Protein content of formalin-fixed lung cancer biopsies from single glass slides in humans, measured on a timsTOF HT [1-227 of 6610]

This dataset comes from routine formalin-fixed, paraffin-embedded diagnostic biopsies of unresectable lung cancer, mostly adenocarcinoma or squamous cell carcinoma, taken by core needle, forceps or cryobiopsy. For each patient a single 4-µm section was scraped from a glass slide that had been stored for several years, then lysed and digested. The peptides were analysed by label-free DIA-PASEF on a timsTOF HT. Because the sections were not macrodissected, tumour cells are mixed with stroma, blood and possibly normal airway tissue.

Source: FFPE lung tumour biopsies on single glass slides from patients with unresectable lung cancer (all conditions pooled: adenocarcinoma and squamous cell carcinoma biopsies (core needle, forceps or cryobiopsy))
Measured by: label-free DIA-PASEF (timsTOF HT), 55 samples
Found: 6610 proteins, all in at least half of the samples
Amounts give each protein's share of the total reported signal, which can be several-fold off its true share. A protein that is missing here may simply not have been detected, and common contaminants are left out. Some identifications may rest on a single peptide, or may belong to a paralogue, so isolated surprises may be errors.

rank	symbol	name	abundance (%)	detected_in
1	HBB	Hemoglobin subunit beta	2.5	55/55
2	ALB	Albumin	1.5	55/55
3	VIM	Vimentin	1.1	55/55
4	KRT19	Keratin, type I cytoskeletal 19	1	55/55
5	TPM4	Tropomyosin alpha-4 chain	0.91	55/55
6	FGA	Fibrinogen alpha chain	0.87	55/55
7	FGG	Fibrinogen gamma chain	0.84	55/55
8	ACTB	Actin, cytoplasmic 1	0.74	55/55
9	PPIA	Peptidyl-prolyl cis-trans isomerase A	0.73	55/55
10	FGB	Fibrinogen beta chain	0.62	55/55
11	H1-2	Histone H1.2	0.62	54/55
12	EEF1A1	Elongation factor 1-alpha 1	0.6	55/55
13	PKM	Pyruvate kinase PKM	0.59	55/55
14	COL1A1	Collagen alpha-1(I) chain	0.58	55/55
15	HNRNPA2B1	Heterogeneous nuclear ribonucleoproteins A2/B1	0.56	55/55
16	IGHG1	Immunoglobulin heavy constant gamma 1	0.51	55/55
17	COL1A2	Collagen alpha-2(I) chain	0.51	55/55
18	KRT8	Keratin, type II cytoskeletal 8	0.49	55/55
19	GAPDH	Glyceraldehyde-3-phosphate dehydrogenase	0.46	55/55
20	PRDX1	Peroxiredoxin-1	0.46	55/55
21	TUBB4B	Tubulin beta-4B chain	0.45	55/55
22	ANXA1	Annexin A1	0.43	55/55
23	HSPA5	Endoplasmic reticulum chaperone BiP	0.43	55/55
24	TPM3	Tropomyosin alpha-3 chain	0.43	55/55
25	ANXA5	Annexin A5	0.41	55/55
26	FLNA	Filamin-A	0.39	55/55
27	ATP5F1B	ATP synthase F(1) complex subunit beta, mitochondrial	0.38	55/55
28	LMNA	Prelamin-A/C	0.36	55/55
29	PPIB	Peptidyl-prolyl cis-trans isomerase B	0.35	55/55
30	HSPA8	Heat shock cognate 71 kDa protein	0.35	55/55
31	MYH9	Myosin-9	0.33	55/55
32	ANXA2	Annexin A2	0.33	55/55
33	ENO1	Alpha-enolase	0.33	55/55
34	VTN	Vitronectin	0.32	55/55
35	HSPB1	Heat shock protein beta-1	0.31	55/55
36	COL6A3	Collagen alpha-3(VI) chain	0.31	55/55
37	HBD	Hemoglobin subunit delta	0.3	55/55
38	EEF1G	Elongation factor 1-gamma	0.3	55/55
39	RDX	Radixin	0.29	55/55
40	PDIA3	Protein disulfide-isomerase A3	0.29	55/55
41	RPS3	Small ribosomal subunit protein uS3	0.28	55/55
42	H1-5	Histone H1.5	0.28	55/55
43	CFL1	Cofilin-1	0.28	55/55
44	TAGLN2	Transgelin-2	0.28	55/55
45	ATP5F1A	ATP synthase F(1) complex subunit alpha, mitochondrial	0.28	55/55
46	ACTN4	Alpha-actinin-4	0.27	55/55
47	FN1	Fibronectin	0.26	55/55
48	ANXA6	Annexin A6	0.26	55/55
49	P4HB	Protein disulfide-isomerase	0.26	55/55
50	ALDOA	Fructose-bisphosphate aldolase A	0.26	55/55
51	PGK1	Phosphoglycerate kinase 1	0.25	55/55
52	HSP90AB1	Heat shock protein HSP 90-beta	0.25	55/55
53	MYL6	Myosin light polypeptide 6	0.25	55/55
54	GFAP	Glial fibrillary acidic protein	0.24	55/55
55	HSP90B1	Endoplasmin	0.24	55/55
56	EEF2	Elongation factor 2	0.24	55/55
57	TKT	Transketolase	0.23	55/55
58	TUBB	Tubulin beta chain	0.23	55/55
59	LDHA	L-lactate dehydrogenase A chain	0.23	55/55
60	PFN1	Profilin-1	0.23	55/55
61	TPM1	Tropomyosin alpha-1 chain	0.23	55/55
62	YWHAZ	14-3-3 protein zeta/delta	0.22	55/55
63	GSTP1	Glutathione S-transferase P	0.22	55/55
64	RPS27A	Ubiquitin-ribosomal protein eS31 fusion protein	0.22	30/55
65	LYZ	Lysozyme C	0.22	55/55
66	CLU	Clusterin	0.21	55/55
67	HSP90AA1	Heat shock protein HSP 90-alpha	0.2	55/55
68	S100A9	Protein S100-A9	0.2	55/55
69	YWHAB	14-3-3 protein beta/alpha	0.2	55/55
70	VCP	Transitional endoplasmic reticulum ATPase	0.19	55/55
71	PLS3	Plastin-3	0.19	55/55
72	GANAB	Neutral alpha-glucosidase AB	0.19	55/55
73	PDIA6	Protein disulfide-isomerase A6	0.19	55/55
74	RPS18	Small ribosomal subunit protein uS13	0.19	55/55
75	APCS	Serum amyloid P-component	0.19	55/55
76	H1-3	Histone H1.3	0.19	54/55
77	ACTG1	Actin, cytoplasmic 2	0.18	55/55
78	HLA-B	HLA class I histocompatibility antigen, B alpha chain	0.18	55/55
79	XRCC6	X-ray repair cross-complementing protein 6	0.18	55/55
80	DDX5	Probable ATP-dependent RNA helicase DDX5	0.18	55/55
81	RPL4	Large ribosomal subunit protein uL4	0.18	55/55
82	MYL6B	Myosin light chain 6B	0.18	54/55
83	RPSA	Small ribosomal subunit protein uS2	0.18	53/55
84	HNRNPM	Heterogeneous nuclear ribonucleoprotein M	0.18	55/55
85	RPS14	Small ribosomal subunit protein uS11	0.18	55/55
86	AHNAK	Neuroblast differentiation-associated protein AHNAK	0.18	55/55
87	LDHB	L-lactate dehydrogenase B chain	0.17	55/55
88	MSN	Moesin	0.17	55/55
89	GSN	Gelsolin	0.17	55/55
90	HNRNPC	Heterogeneous nuclear ribonucleoproteins C1/C2	0.17	55/55
91	PLEC	Plectin	0.17	55/55
92	IGKC	Immunoglobulin kappa constant	0.16	55/55
93	CAP1	Adenylyl cyclase-associated protein 1	0.16	55/55
94	RPS6	Small ribosomal subunit protein eS6	0.16	55/55
95	TUBB3	Tubulin beta-3 chain	0.15	28/55
96	RPS19	Small ribosomal subunit protein eS19	0.15	55/55
97	LTF	Lactotransferrin	0.15	55/55
98	PRDX6	Peroxiredoxin-6	0.15	55/55
99	HNRNPD	Heterogeneous nuclear ribonucleoprotein D0	0.15	55/55
100	RPS10	Small ribosomal subunit protein eS10	0.15	55/55
101	TAGLN	Transgelin	0.15	55/55
102	COL6A2	Collagen alpha-2(VI) chain	0.14	55/55
103	TXN	Thioredoxin	0.14	55/55
104	RPLP2	Large ribosomal subunit protein P2	0.14	55/55
105	RTN4	Reticulon-4	0.14	55/55
106	MGST2	Microsomal glutathione S-transferase 2	0.14	55/55
107	EEF1D	Elongation factor 1-delta	0.14	55/55
108	RPS12	Small ribosomal subunit protein eS12	0.13	55/55
109	S100A8	Protein S100-A8	0.13	55/55
110	RPL23A	Large ribosomal subunit protein uL23	0.13	55/55
111	CALD1	Caldesmon	0.13	55/55
112	RPL7A	Large ribosomal subunit protein eL8	0.13	55/55
113	COL6A1	Collagen alpha-1(VI) chain	0.13	55/55
114	CANX	Calnexin	0.13	55/55
115	TGM2	Protein-glutamine gamma-glutamyltransferase 2	0.13	55/55
116	CS	Citrate synthase, mitochondrial	0.13	55/55
117	FTL	Ferritin light chain	0.13	55/55
118	ENO2	Gamma-enolase	0.13	55/55
119	HSPA9	Stress-70 protein, mitochondrial	0.13	55/55
120	MYH10	Myosin-10	0.13	55/55
121	EIF4A1	Eukaryotic initiation factor 4A-I	0.13	55/55
122	KRT18	Keratin, type I cytoskeletal 18	0.13	55/55
123	HNRNPA3	Heterogeneous nuclear ribonucleoprotein A3	0.12	55/55
124	RPN1	Dolichyl-diphosphooligosaccharide--protein glycosyltransferase subunit 1	0.12	55/55
125	ACO2	Aconitate hydratase, mitochondrial	0.12	55/55
126	HNRNPK	Heterogeneous nuclear ribonucleoprotein K	0.12	55/55
127	ANXA4	Annexin A4	0.12	55/55
128	RPS28	Small ribosomal subunit protein eS28	0.12	55/55
129	PRDX5	Peroxiredoxin-5, mitochondrial	0.12	55/55
130	MYH11	Myosin-11	0.12	55/55
131	HNRNPU	Heterogeneous nuclear ribonucleoprotein U	0.12	55/55
132	HSPD1	60 kDa heat shock protein, mitochondrial	0.12	55/55
133	GNAI2	Guanine nucleotide-binding protein G(i) subunit alpha-2	0.12	55/55
134	TNC	Tenascin	0.12	55/55
135	C3	Complement C3	0.12	55/55
136	RPS9	Small ribosomal subunit protein uS4	0.12	55/55
137	S100A6	Protein S100-A6	0.12	55/55
138	RACK1	Small ribosomal subunit protein RACK1	0.11	55/55
139	CTSD	Cathepsin D	0.11	51/55
140	RPS8	Small ribosomal subunit protein eS8	0.11	55/55
141	PEBP1	Phosphatidylethanolamine-binding protein 1	0.11	55/55
142	TPI1	Triosephosphate isomerase	0.11	55/55
143	S100A11	Protein S100-A11	0.11	55/55
144	SERPINA3	Alpha-1-antichymotrypsin	0.11	55/55
145	TMSB4X	Thymosin beta-4	0.11	55/55
146	CLTC	Clathrin heavy chain 1	0.11	55/55
147	ARHGDIA	Rho GDP-dissociation inhibitor 1	0.11	55/55
148	RPS16	Small ribosomal subunit protein uS9	0.11	55/55
149	RPLP0	Large ribosomal subunit protein uL10	0.11	55/55
150	RPL10A	Large ribosomal subunit protein uL1	0.11	55/55
151	GDI2	Rab GDP dissociation inhibitor beta	0.11	55/55
152	RPS25	Small ribosomal subunit protein eS25	0.11	55/55
153	TMEM109	Voltage-gated monoatomic cation channel TMEM109	0.1	55/55
154	RAB7A	Ras-related protein Rab-7a	0.1	55/55
155	HSPA6	Heat shock 70 kDa protein 6	0.1	55/55
156	LASP1	LIM and SH3 domain protein 1	0.1	55/55
157	ILF3	Interleukin enhancer-binding factor 3	0.1	55/55
158	RPL18	Large ribosomal subunit protein eL18	0.1	55/55
159	CORO1A	Coronin-1A	0.1	55/55
160	APOA1	Apolipoprotein A-I	0.099	55/55
161	HSPE1	10 kDa heat shock protein, mitochondrial	0.098	55/55
162	PHB1	Prohibitin 1	0.096	55/55
163	IQGAP1	Ras GTPase-activating-like protein IQGAP1	0.095	55/55
164	RPL27A	Large ribosomal subunit protein uL15	0.093	55/55
165	PSME1	Proteasome activator complex subunit 1	0.093	55/55
166	ACTN1	Alpha-actinin-1	0.093	55/55
167	PGD	6-phosphogluconate dehydrogenase, decarboxylating	0.092	55/55
168	CKAP4	Cytoskeleton-associated protein 4	0.092	55/55
169	S100A10	Protein S100-A10	0.092	55/55
170	ATP2A2	Sarcoplasmic/endoplasmic reticulum calcium ATPase 2	0.09	55/55
171	NCL	Nucleolin	0.09	55/55
172	YWHAE	14-3-3 protein epsilon	0.089	55/55
173	ERH	Enhancer of rudimentary homolog	0.089	55/55
174	IGHA2	Immunoglobulin heavy constant alpha 2	0.088	54/55
175	H2BC1	Histone H2B type 1-A	0.088	52/55
176	MPO	Myeloperoxidase	0.087	55/55
177	TUBA4A	Tubulin alpha-4A chain	0.087	55/55
178	H1-4	Histone H1.4	0.086	55/55
179	MVP	Major vault protein	0.086	55/55
180	UBA1	Ubiquitin-like modifier-activating enzyme 1	0.085	55/55
181	POSTN	Periostin	0.085	55/55
182	CAPZB	F-actin-capping protein subunit beta	0.085	55/55
183	SUB1	Activated RNA polymerase II transcriptional coactivator p15	0.085	55/55
184	TMPO	thymopoietin	0.085	55/55
185	RPL7	Large ribosomal subunit protein uL30	0.085	55/55
186	LUM	Lumican	0.084	55/55
187	PRDX2	Peroxiredoxin-2	0.084	55/55
188	NACA	nascent polypeptide associated complex subunit alpha	0.083	55/55
189	VCL	Vinculin	0.083	55/55
190	TUFM	Elongation factor Tu, mitochondrial	0.083	55/55
191	SFPQ	Splicing factor, proline- and glutamine-rich	0.081	55/55
192	EMILIN1	EMILIN-1	0.081	55/55
193	SLC25A6	ADP/ATP translocase 3	0.081	55/55
194	ARL6IP5	PRA1 family protein 3	0.081	55/55
195	HNRNPR	Heterogeneous nuclear ribonucleoprotein R	0.081	55/55
196	MYH14	Myosin-14	0.08	55/55
197	RBMX	RNA-binding motif protein, X chromosome	0.08	55/55
198	TRIM28	Transcription intermediary factor 1-beta	0.08	55/55
199	DDX39B	Spliceosome RNA helicase DDX39B	0.079	55/55
200	DSP	Desmoplakin	0.079	55/55
201	CAT	Catalase	0.079	55/55
202	TF	Serotransferrin	0.079	55/55
203	RAN	GTP-binding nuclear protein Ran	0.079	55/55
204	MIF	Macrophage migration inhibitory factor	0.078	55/55
205	ACTN2	Alpha-actinin-2	0.078	55/55
206	PSAP	Prosaposin	0.078	55/55
207	LMNB1	Lamin-B1	0.078	55/55
208	KRT7	Keratin, type II cytoskeletal 7	0.077	55/55
209	PARK7	Parkinson disease protein 7	0.077	55/55
210	LCP1	Plastin-2	0.077	55/55
211	RPL13A	Large ribosomal subunit protein uL13	0.076	55/55
212	HSPG2	Basement membrane-specific heparan sulfate proteoglycan core protein	0.074	55/55
213	THBS1	Thrombospondin-1	0.074	55/55
214	TMED10	Transmembrane emp24 domain-containing protein 10	0.074	55/55
215	CCT8	T-complex protein 1 subunit theta	0.074	55/55
216	TIMP3	Metalloproteinase inhibitor 3	0.074	54/55
217	SERPINH1	Serpin H1	0.073	55/55
218	MDH2	Malate dehydrogenase, mitochondrial	0.073	55/55
219	MAP4	Microtubule-associated protein 4	0.071	55/55
220	H3-7	Histone H3-7	0.071	51/55
221	SLC4A1	Band 3 anion transport protein	0.071	55/55
222	IGHA1	Immunoglobulin heavy constant alpha 1	0.071	55/55
223	C4BPA	C4b-binding protein alpha chain	0.071	55/55
224	GSTO1	Glutathione S-transferase omega-1	0.07	55/55
225	HDLBP	Vigilin	0.07	55/55
226	CALR	Calreticulin	0.07	55/55
227	TGFBI	Transforming growth factor-beta-induced protein ig-h3	0.07	55/55

Haemoglobin beta and albumin head the list, and fibrinogen chains, vitronectin and immunoglobulin gamma are also prominent, so trapped blood and plasma contribute substantially to the signal. Vimentin and type I and VI collagens mark the stroma. Keratins 19 and 8, characteristic of lung carcinoma and airway epithelium, mark the epithelial cells.